ACSS3, Propionate--CoA ligase in Gallus gallus

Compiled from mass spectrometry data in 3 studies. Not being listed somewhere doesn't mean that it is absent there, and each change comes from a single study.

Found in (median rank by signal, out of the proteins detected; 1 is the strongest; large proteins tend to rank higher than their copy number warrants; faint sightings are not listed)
• liver — rank 450 of 5300 (1 study)
• chondrogenic micromass culture — rank 3400 of 5900 (1 study)

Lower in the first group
• chondrogenic micromass cultures from chicken embryonic limb bud chondroprogenitor cells | day 15 vs day 1 of chondrogenic culture | 1.5× (n=3)

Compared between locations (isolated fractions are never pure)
• Gallus gallus embryo cells | migrasomes (trypsin) vs cell body | 2× higher (n=2)